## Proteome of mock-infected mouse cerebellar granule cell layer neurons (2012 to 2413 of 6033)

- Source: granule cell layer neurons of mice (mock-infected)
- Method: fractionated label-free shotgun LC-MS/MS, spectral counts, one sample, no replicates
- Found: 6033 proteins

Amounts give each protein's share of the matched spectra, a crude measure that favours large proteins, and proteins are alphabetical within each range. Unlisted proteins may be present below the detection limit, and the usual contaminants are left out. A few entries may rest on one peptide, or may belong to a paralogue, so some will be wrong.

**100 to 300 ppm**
Symbol,Protein id
Abcb7,Q61102
Abhd16a,Q9Z1Q2
Acot9,Q9R0X4
Als2,Q920R0
Ap3m1,Q9JKC8
Atg2b,Q80XK6
Atp2c1,Q80XR2
Atp5pf,P97450
Ccdc6,D3YZP9
Celsr2,Q9R0M0
Chordc1,Q9D1P4
Cog7,Q3UM29
Cops7b,Q8BV13
Copz1,P61924
Coro2b,Q8BH44
Cpne1,Q8C166
Cpt2,P52825
Crkl,P47941
Crlf3,Q9Z2L7
Csnk2a2,O54833
Cwf19l1,Q8CI33
Denr,Q9CQJ6
Dlgap4,B1AZP2
Dzip3,Q7TPV2
Ehd3,Q9QXY6
Eif3m,Q99JX4
Emc2,Q9CRD2
Exoc3,Q6KAR6
Exoc5,Q3TPX4
Faf1,P54731
Fahd2a,Q3TC72
Flii,Q9JJ28
Ftl1,P29391
Gatad2a,Q8CHY6
Gatd3,Q9D172
Gcat,O88986
Gtf2b,P62915
Hagh,Q99KB8
Hdgfl3,Q9JMG7
Heatr5b,Q8C547
Hgs,Q99LI8
Hpca/Hpcal1/Ncald,P84075
Itpr2,Q9Z329
Kpna4/Kpna3,O35343
Kpna6,O35345
Lamb1,P02469
Lamp1,P11438
Lman2,Q9DBH5
Lsm14b,Q8CGC4
Maged1,Q9QYH6
Mfn2,Q80U63
Mtmr3,Q8K296
Ndrg4,Q8BTG7
Ndufa4,Q62425
Ndufa7,Q9Z1P6
Ndufs7,Q9DC70
Nebl,Q9DC07
Nit2,Q9JHW2
Nop16,Q9CPT5
Nsdhl,Q9R1J0
Nt5dc3,Q3UHB1
Nucb2,P81117
Nudt21,Q9CQF3
Oxsr1,Q6P9R2
Parn,Q8VDG3
Pdcd4,Q61823
Phf20l1,Q8CCJ9
Plxna4,Q80UG2
Ppp2cb,P62715
Pqbp1,Q91VJ5
Ptprd/Ptprf,Q64487
Qki,Q9QYS9
Rab4a,P56371
Raver1,Q9CW46
Sars2,Q9JJL8
Scai,Q8C8N2
Sec13,Q9D1M0
Slc27a1,Q60714
Snu13,Q9D0T1
Spr,Q64105
Srgap1,Q91Z69
Ssh2,Q5SW75
Syngap1,F6SEU4
Tdrd3,Q91W18
Terf2,O35144
Thoc6,Q5U4D9
Tmed4,Q8R1V4
Tprn,A2AI08
Trappc9,Q3U0M1
Ubxn6,Q99PL6
Unk,Q8BL48
Vps33b,P59016
Vrk1,Q80X41
Wapl,Q65Z40
Wiz,O88286
Xrcc1,Q60596

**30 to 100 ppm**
Symbol,Protein id
Ablim1,Q8K4G5
Acad8,Q9D7B6
Acss2,Q9QXG4
Adar,Q99MU3
Ado,Q6PDY2
Afap1,Q80YS6
Aftph,Q80WT5
Agk,Q9ESW4
Agpat4,Q8K4X7
Ahcyl2,Q68FL4
Ak4,Q9WUR9
Akt2,Q60823
Amer2,Q8CCJ4
Anapc4,Q91W96
Ankib1,Q6ZPS6
Ankmy2,Q3TPE9
Ankrd13a,Q80UP5
Apba2,P98084
Arf5,P84084
Arhgap1,Q5FWK3
Arhgdib,Q61599
Arhgef40,Q3UPH7
Arl6ip5,Q8R5J9
Armc1,Q9D7A8
Armc6,Q8BNU0
Armc8,Q9DBR3
Arpc5,Q9CPW4
Arrb1,Q8BWG8
Asl,Q91YI0
Ass1,P16460
Ate1,Q9Z2A5
Atg7,Q9D906
Atm,Q62388
Atp5f1e,P56382
Avl9,Q80U56
Brd2,Q7JJ13
Brd9,Q3UQU0
Bud31,Q6PGH1
Cacna2d3,Q9Z1L5
Cadm1,Q8R5M8
Camk2a,P11798
Camkk2,Q8C078
Ccdc93,Q7TQK5
Cd200,O54901
Cd9,P40240
Cdh2,P15116
Cdk13,Q69ZA1
Cdk5,P49615
Celsr3,Q91ZI0
Cenpc,P49452
Cep170b,Q80U49
Chchd6,Q91VN4
Chid1,Q922Q9
Clip3,B9EHT4
Cluh,Q5SW19
Cnot10,Q8BH15
Cnot2,Q8C5L3
Cnpy3,Q9DAU1
Cog1,Q9Z160
Cog4,Q8R1U1
Creld1,Q91XD7
Crtc1,Q68ED7
Csnk1e,Q9JMK2
Cstf2t,Q8C7E9
Ctdp1,Q7TSG2
Ctsa,P16675
Cul4a,Q3TCH7
Custos,Q3UY34
Dcaf7,P61963
Dctn3,Q9Z0Y1
Dgke,Q9R1C6
Dmd,P11531
Dnajc9,Q91WN1
Dnph1,Q80VJ3
Dock4,P59764
Dop1b,Q3UHQ6
Drg1,P32233
Dynlrb1,P62627
Ecsit,Q9QZH6
Edc3,Q8K2D3
Elmo2,Q8BHL5
Eno2,P17183
Ep300,B2RWS6
Ermp1,Q3UVK0
Exosc6,Q8BTW3
Fads2,Q9Z0R9
Fam171a2,A2A699
Fchsd2,Q3USJ8
Fech,P22315
Fgd4,Q91ZT5
Fis1,Q9CQ92
Fmn2,Q9JL04
Frmd4a,Q8BIE6
Galnt2,Q6PB93
Gatd1,Q8BFQ8
Gcc1,Q9D4H2
Gcdh,Q60759
Gdap1,O88741
Gmeb2,P58929
Gmppb,Q8BTZ7
Gnaz,O70443
Gng3,P63216
Gnl3l,Q6PGG6
Gpcpd1,Q8C0L9
Gprasp1,Q5U4C1
Gpx1,P11352
Grsf1,Q8C5Q4
Gstz1,Q9WVL0
Gtf2e1,Q9D0D5
Herc2,Q4U2R1
Hint2,Q9D0S9
Homer1,Q9Z2Y3
Idi1,P58044
Ift22,Q9DAI2
Il16,O54824
Ints9,Q8K114
Ipo4,Q8VI75
Isoc2a,P85094
Itga7,Q61738
Ivns1abp,Q920Q8
Katnal1,Q8K0T4
Kifbp,Q6ZPU9
Klc4,Q9DBS5
Kmt2b,O08550
Lactb,Q9EP89
Lig1,P37913
Lin7c,O88952
Lmcd1,Q8VEE1
Lonp2,Q9DBN5
Lpcat1,Q3TFD2
Lsm2,O35900
Ly6h,Q9WUC3
Map7d1,A2AJI0
Map9,Q3TRR0
Mapk8,Q91Y86
Mark1,Q8VHJ5
Mark2,Q05512
Mat2b,Q99LB6
Maz,P56671
Mbd3,Q9Z2D8
Mcts1,Q9DB27
Med17,Q8VCD5
Mesd,Q9ERE7
Micos13,Q8R404
Mlec,Q6ZQI3
Mms19,Q9D071
Mob4,Q6PEB6
Mogs,Q80UM7
Mphosph8,Q3TYA6
Mpp1,P70290
Mprip,P97434
Mrpl12,Q9DB15
Mrpl39,Q9JKF7
Mrps23,Q8VE22
Mrrf,Q9D6S7
Msi1,Q61474
Mtss1,Q8R1S4
Naa35,Q6PHQ8
Naa50,Q6PGB6
Nav3,Q80TN7
Ndc1,Q8VCB1
Ndufb11,O09111
Ndufb7,Q9CR61
Ndufb8,Q9D6J5
Ndufs4,Q9CXZ1
Nefl,P08551
Nfs1,Q9Z1J3
Nipsnap2,O55126
Nmt2,O70311
Nol4l,Q6DIB4
Nosip,Q9D6T0
Nsd3,Q6P2L6
Numbl/Numb,O08919
Nup188,Q6ZQH8
Nup50,Q9JIH2
Nup85,Q8R480
Osbp,Q3B7Z2
Paf1,Q8K2T8
Pak3,Q61036
Paxbp1,P58501
Pbx1/Pbx3,P41778
Pcbp3,P57722
Pdcd5,P56812
Pde12,Q3TIU4
Pdpr,Q7TSQ8
Pea15,Q62048
Peli2,Q8BST6
Pex19,Q8VCI5
Pex5,O09012
Pfdn5,Q9WU28
Pfdn6,Q03958
Phldb1,Q6PDH0
Plgrkt,Q9D3P8
Plpbp,Q9Z2Y8
Pnp,P23492
Polb,Q8K409
Poldip2,Q91VA6
Ppil2,Q9D787
Ppp1r14b,Q62084
Ppp1r18,Q8BQ30
Ppp2r1b,Q7TNP2
Ppp2r2c,Q8BG02
Ppp4c,P97470
Ppp6c,Q9CQR6
Ppt1,O88531
Prickle2,Q80Y24
Prkca,P20444
Prkci,Q62074
Prpsap1,Q9D0M1
Psmd8,Q9CX56
Ptbp3,Q8BHD7
Ptges2,Q8BWM0
Ptgr1,Q91YR9
Ptgr3,Q8BGC4
Ptms,Q9D0J8
Ptpa,P58389
Rab21,P35282
Rab9a,Q9R0M6
Rabggta,Q9JHK4
Rabl6,Q5U3K5
Ranbp6,Q8BIV3
Rap2a,Q80ZJ1
Rbbp5,Q8BX09
Rbbp9,O88851
Rbm15b,Q6PHZ5
Rfc4,Q99J62
Rnaseh2b,Q80ZV0
Rnf114,Q9ET26
Rnpep,Q8VCT3
Rpl27a,P14115
Rpl36,P47964
Rps27l/Rps27,Q6ZWY3
Sdf4,Q61112
Sec23b,Q9D662
Seh1l,Q8R2U0
Sez6,Q7TSK2
Sfswap,Q3USH5
Sgip1,Q8VD37
Ski,Q60698
Slc12a2,P55012
Slc1a4,O35874
Slc7a5,Q9Z127
Smap1,Q91VZ6
Smarca1,Q6PGB8
Smc6,Q924W5
Smndc1,Q8BGT7
Snx5,Q9D8U8
Srprb,P47758
Srr,Q9QZX7
Ssr4,Q62186
Stam,P70297
Stam2,O88811
Stau1,Q9Z108
Stk38,Q91VJ4
Strip1,Q8C079
Strn3,Q9ERG2
Stt3a,P46978
Stt3b,Q3TDQ1
Sun1,Q9D666
Syap1,Q9D5V6
Synrg,Q5SV85
Tacc2,Q9JJG0
Taok2,Q6ZQ29
Tbc1d10b,Q8BHL3
Tbl1xr1,Q8BHJ5
Tceal3/Tceal5,Q8R0A5
Tfam,P40630
Thoc1,Q8R3N6
Thoc5,Q8BKT7
Tm9sf3,Q9ET30
Tmx4,Q8C0L0
Tnpo3,Q6P2B1
Tor1aip1,Q921T2
Tppp,Q7TQD2
Tprg1l,Q9DBS2
Tsfm,Q9CZR8
Twf2,Q9Z0P5
Txlna/Txlnb,Q6PAM1
Txndc12,Q9CQU0
Txndc17,Q9CQM5
Txndc9,Q9CQ79
Uap1l1,Q3TW96
Ube2m,P61082
Ube3c,Q80U95
Ugdh,O70475
Vcam1,P29533
Vldlr,P98156
Vps28,Q9D1C8
Vps36,Q91XD6
Vta1,Q9CR26
Vwa8,Q8CC88
Wasf3,Q8VHI6
Washc4,Q3UMB9
Wdr13,Q91V09
Wdr33,Q8K4P0
Wtap,Q9ER69
Ythdf1/Ythdf3,P59326
Zc3h15,Q3TIV5
Zc3h18,Q0P678
Zfp292,Q9Z2U2
Zic1,P46684
Zmat2,Q9CPW7
Znf423,Q80TS5
Znfx1,Q8R151
Zw10,O54692
Zyx,Q62523